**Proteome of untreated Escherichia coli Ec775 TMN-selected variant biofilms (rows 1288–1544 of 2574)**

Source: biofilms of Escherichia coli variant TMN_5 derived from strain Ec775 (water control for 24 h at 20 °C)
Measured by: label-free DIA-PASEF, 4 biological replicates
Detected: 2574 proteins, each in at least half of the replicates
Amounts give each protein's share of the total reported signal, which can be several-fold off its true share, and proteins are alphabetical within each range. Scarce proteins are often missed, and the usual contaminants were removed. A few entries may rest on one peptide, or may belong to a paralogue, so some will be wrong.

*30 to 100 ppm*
aaeR – HTH-type transcriptional activator AaeR
ais – Lipopolysaccharide core heptose(II)-phosphate phosphatase
allR – HTH-type transcriptional repressor AllR
ampD – 1,6-anhydro-N-acetylmuramyl-L-alanine amidase AmpD
aphA – Class B acid phosphatase
appA – Phytase AppA
araF – L-arabinose-binding periplasmic protein
argP – HTH-type transcriptional regulator ArgP
arnD – Probable 4-deoxy-4-formamido-L-arabinose-phosphoundecaprenol deformylase ArnD
artJ – ABC transporter arginine-binding protein 1
asnC – Regulatory protein AsnC
atpC – ATP synthase epsilon chain
baeR – Transcriptional regulatory protein BaeR
bcsG – Cellulose biosynthesis protein BcsG
bioD1 – ATP-dependent dethiobiotin synthetase BioD 1
bsmA – Lipoprotein BsmA
btsT – Pyruvate/proton symporter BtsT
btuF – Vitamin B12-binding protein
cadA – Inducible lysine decarboxylase
cadC – Transcriptional activator CadC
cdsA – Phosphatidate cytidylyltransferase
cheY – Chemotaxis protein CheY
citE – Citrate lyase subunit beta
citF – Citrate lyase alpha chain
clpP – ATP-dependent Clp protease proteolytic subunit
clsA – Cardiolipin synthase A
cmoB – tRNA U34 carboxymethyltransferase
cnu – OriC-binding nucleoid-associated protein
coaBC – Coenzyme A biosynthesis bifunctional protein CoaBC
cra – Catabolite repressor/activator
csdA – Cysteine desulfurase CsdA
cueO – Multicopper oxidase CueO
cyaY – Iron-sulfur cluster assembly protein CyaY
cydD – Glutathione/L-cysteine transport system ATP-binding/permease protein CydD
cysA – Sulfate/thiosulfate import ATP-binding protein CysA
cysC – Adenylyl-sulfate kinase
cytR – HTH-type transcriptional repressor CytR
dam – DNA adenine methylase
dcd – dCTP deaminase
dcm – DNA-cytosine methyltransferase
dcuC – Anaerobic C4-dicarboxylate transporter DcuC
dedD – Cell division protein DedD
degS – Serine endoprotease DegS
dnaB – Replicative DNA helicase DnaB
dnaC – Replicative helicase loader DnaC
dppB – Dipeptide transport system permease protein DppB
dppF – Dipeptide transport ATP-binding protein DppF
dusA – tRNA-dihydrouridine(20/20a) synthase
efeB – Deferrochelatase
elaA – Protein ElaA
entF – Enterobactin synthase component F
epd – D-erythrose-4-phosphate dehydrogenase
epmA – Elongation factor P--(R)-beta-lysine ligase
epmB – L-lysine 2,3-aminomutase
exbD – Biopolymer transport protein ExbD
fadJ – Fatty acid oxidation complex subunit alpha
fdhE – Protein FdhE
fdhF – Formate dehydrogenase H
fdoH – Formate dehydrogenase-O iron-sulfur subunit
fepA – Ferrienterobactin receptor
fepB – Ferric enterobactin-binding periplasmic protein FepB
fetA – Probable iron export ATP-binding protein FetA
fhuC – Iron(3+)-hydroxamate import ATP-binding protein FhuC
flgH – Flagellar L-ring protein
flgK – Flagellar hook-associated protein 1
flgL – Flagellar hook-associated protein 3
fliM – Flagellar motor switch protein FliM
folM – Dihydromonapterin reductase
frmR – Transcriptional repressor FrmR
frsA – Esterase FrsA
fsaA – Fructose-6-phosphate aldolase 1
galR – HTH-type transcriptional regulator GalR
garL – 5-keto-4-deoxy-D-glucarate aldolase
garR – 2-hydroxy-3-oxopropionate reductase
gfcE – Putative polysaccharide export protein GfcE
glcG – Protein GlcG
glnE – Bifunctional glutamine synthetase adenylyltransferase/adenylyl-removing enzyme
glpB – Anaerobic glycerol-3-phosphate dehydrogenase subunit B
glpT – Glycerol-3-phosphate transporter
glrR – Transcriptional regulatory protein GlrR
gpr – L-glyceraldehyde 3-phosphate reductase
gutQ – Arabinose 5-phosphate isomerase GutQ
hda – DnaA regulatory inactivator Hda
hisB – Histidine biosynthesis bifunctional protein HisB
hisF – Imidazole glycerol phosphate synthase subunit HisF
hisG – ATP phosphoribosyltransferase
hisH – Imidazole glycerol phosphate synthase subunit HisH
hisP – Histidine/lysine/arginine/ornithine transport ATP-binding protein HisP
holC – DNA polymerase III subunit chi
hslJ – Heat shock protein HslJ
hybA – Hydrogenase-2 operon protein HybA
hycB – Formate hydrogenlyase subunit 2
hypD – Hydrogenase maturation factor HypD
hypE – Carbamoyl dehydratase HypE
iaaA – Isoaspartyl peptidase
ilvA – L-threonine dehydratase biosynthetic IlvA
ilvI – Acetolactate synthase isozyme 3 large subunit
iscA – Iron-binding protein IscA
lacI – Lactose operon repressor
lapB – Lipopolysaccharide assembly protein B
letB – Lipophilic envelope-spanning tunnel protein B
leuB – 3-isopropylmalate dehydrogenase
leuC – 3-isopropylmalate dehydratase large subunit
leuD – 3-isopropylmalate dehydratase small subunit
lptF – Lipopolysaccharide export system permease protein LptF
lpxP – Lipid A biosynthesis palmitoleoyltransferase
lpxT – Lipid A 1-diphosphate synthase
lsrR – Transcriptional regulator LsrR
mak – Fructokinase
mdoH – Glucans biosynthesis glucosyltransferase H
mdtK – Multidrug resistance protein MdtK
metB – Cystathionine gamma-synthase
metC – Cystathionine beta-lyase MetC
metE – 5-methyltetrahydropteroyltriglutamate--homocysteine methyltransferase
moaD – Molybdopterin synthase sulfur carrier subunit
moeB – Molybdopterin-synthase adenylyltransferase
mpaA – Murein peptide amidase A
mprA – Transcriptional repressor MprA
mqo – Malate:quinone oxidoreductase
msrP – Protein-methionine-sulfoxide reductase catalytic subunit MsrP
mukF – Chromosome partition protein MukF
murQ – N-acetylmuramic acid 6-phosphate etherase
mutL – DNA mismatch repair protein MutL
mutM – Formamidopyrimidine-DNA glycosylase
mutS – DNA mismatch repair protein MutS
mutT – 8-oxo-dGTP diphosphatase
nadR – Trifunctional NAD biosynthesis/regulator protein NadR
nagA – N-acetylglucosamine-6-phosphate deacetylase
nanA – N-acetylneuraminate lyase
nanE – Putative N-acetylmannosamine-6-phosphate 2-epimerase
narL – Nitrate/nitrite response regulator protein NarL
narQ – Nitrate/nitrite sensor protein NarQ
nfi – Endonuclease V
nhaR – Transcriptional activator protein NhaR
nrdF – Ribonucleoside-diphosphate reductase 2 subunit beta
nudB – Dihydroneopterin triphosphate diphosphatase
nudK – GDP-mannose pyrophosphatase
pabC – Aminodeoxychorismate lyase
pcm – Protein-L-isoaspartate O-methyltransferase
pdeK – Probable cyclic di-GMP phosphodiesterase PdeK
pdxH – Pyridoxine/pyridoxamine 5'-phosphate oxidase
pdxK – Pyridoxine/pyridoxal/pyridoxamine kinase
pdxY – Pyridoxal kinase PdxY
pgpC – Phosphatidylglycerophosphatase C
pncA – Nicotinamidase
pqiC – Intermembrane transport lipoprotein PqiC
prmC – Release factor glutamine methyltransferase
prpE – Propionate--CoA ligase
pspF – Psp operon transcriptional activator
pstB – Phosphate import ATP-binding protein PstB
ptrB – Protease 2
puuR – HTH-type transcriptional regulator PuuR
rarA – Replication-associated recombination protein A
rbsK – Ribokinase
rffG – dTDP-glucose 4,6-dehydratase 2
rffH – Glucose-1-phosphate thymidylyltransferase 2
rimJ – [Ribosomal protein uS5]-alanine N-acetyltransferase
rlmF – Ribosomal RNA large subunit methyltransferase F
rlmM – Ribosomal RNA large subunit methyltransferase M
rluE – Ribosomal large subunit pseudouridine synthase E
rnd – Ribonuclease D
rof – Protein rof
rpiR – HTH-type transcriptional regulator RpiR
rpoN – RNA polymerase sigma-54 factor
rpoS – RNA polymerase sigma factor RpoS
rseP – Regulator of sigma-E protease RseP
rssA – NTE family protein RssA
ruvA – Holliday junction branch migration complex subunit RuvA
sapA – Probable ABC transporter periplasmic-binding protein SapA
sbcB – Exodeoxyribonuclease I
sdhD – Succinate dehydrogenase hydrophobic membrane anchor subunit
selA – L-seryl-tRNA(Sec) selenium transferase
slt – Soluble lytic murein transglycosylase
smrB – Ribosome rescue factor SmrB
speC – Constitutive ornithine decarboxylase
speG – Spermidine N(1)-acetyltransferase
sppA – Protease 4
srlR – Glucitol operon repressor
ssnA – Putative aminohydrolase SsnA
sstT – Serine/threonine transporter SstT
tar – Methyl-accepting chemotaxis protein II
tatB – Sec-independent protein translocase protein TatB
tatD – 3'-5' ssDNA/RNA exonuclease TatD
thiB – Thiamine-binding periplasmic protein
treC – Trehalose-6-phosphate hydrolase
trkA – Trk system potassium uptake protein TrkA
trmB – tRNA (guanine-N(7)-)-methyltransferase
trmH – tRNA (guanosine(18)-2'-O)-methyltransferase
trpA – Tryptophan synthase alpha chain
trxC – Thioredoxin 2
tsaB – tRNA threonylcarbamoyladenosine biosynthesis protein TsaB
ubiB – Probable protein kinase UbiB
ubiC – Chorismate pyruvate-lyase
ubiG – Ubiquinone biosynthesis O-methyltransferase
ubiH – 2-octaprenyl-6-methoxyphenol hydroxylase
ugpQ – Glycerophosphodiester phosphodiesterase, cytoplasmic
uidR – HTH-type transcriptional regulator UidR
uppP – Undecaprenyl-diphosphatase
uvrB – UvrABC system protein B
uvrD – DNA helicase II
uxaB – Altronate oxidoreductase
waaA – 3-deoxy-D-manno-octulosonic acid transferase
waaB – Lipopolysaccharide 1,6-galactosyltransferase
waaP – Lipopolysaccharide core heptose(I) kinase WaaP
waaQ – Lipopolysaccharide heptosyltransferase 3
waaU – Putative lipopolysaccharide heptosyltransferase 4
wecB – UDP-N-acetylglucosamine 2-epimerase
wecF – TDP-N-acetylfucosamine:lipid II N-acetylfucosaminyltransferase
yafC – Uncharacterized HTH-type transcriptional regulator YafC
yafD – UPF0294 protein YafD
yafJ – Putative glutamine amidotransferase YafJ
yaiI – UPF0178 protein YaiI
ybhK – Putative gluconeogenesis factor
ybjL – Putative transport protein YbjL
ybjS – Uncharacterized protein YbjS
yccT – UPF0319 protein YccT
ycgL – Protein YcgL
yciH – Uncharacterized protein YciH
yciU – Putative double-stranded DNA mimic protein YciU
ycjF – UPF0283 membrane protein YcjF
yddH – Uncharacterized protein YddH
ydgD – Uncharacterized serine protease YdgD
ydiZ – Uncharacterized protein YdiZ
yeaO – Uncharacterized protein YeaO
yebE – Inner membrane protein YebE
yedI – Inner membrane protein YedI
yeeY – Uncharacterized HTH-type transcriptional regulator YeeY
yejG – Uncharacterized protein YejG
yejM – Inner membrane protein YejM
yfgD – Uncharacterized protein YfgD
ygaC – Uncharacterized protein YgaC
ygdR – Uncharacterized lipoprotein YgdR
ygeX – Diaminopropionate ammonia-lyase
ygfK – Putative oxidoreductase YgfK
yggS – Pyridoxal phosphate homeostasis protein
yhaJ – Probable HTH-type transcriptional regulator YhaJ
yhdE – dTTP/UTP pyrophosphatase
yhdP – Intermembrane phospholipid transporter YhdP
yhhA – Uncharacterized protein YhhA
yiaG – Uncharacterized HTH-type transcriptional regulator YiaG
yibI – Uncharacterized protein YibI
yicS – Uncharacterized protein YicS
yigB – 5-amino-6-(5-phospho-D-ribitylamino)uracil phosphatase YigB
yigL – Pyridoxal phosphate phosphatase YigL
yjeI – Uncharacterized protein YjeI
yjfP – Esterase YjfP
yjhU – Uncharacterized transcriptional regulator YjhU
yjiM – Putative dehydratase subunit YjiM
ylaC – Inner membrane protein YlaC
yqgE – UPF0301 protein YqgE
yqgF – Putative pre-16S rRNA nuclease
yqjH – NADPH-dependent ferric-chelate reductase
yqjI – Transcriptional regulator YqjI
ysgA – Putative carboxymethylenebutenolidase
zapA – Cell division protein ZapA
zapE – Cell division protein ZapE
zur – Zinc uptake regulation protein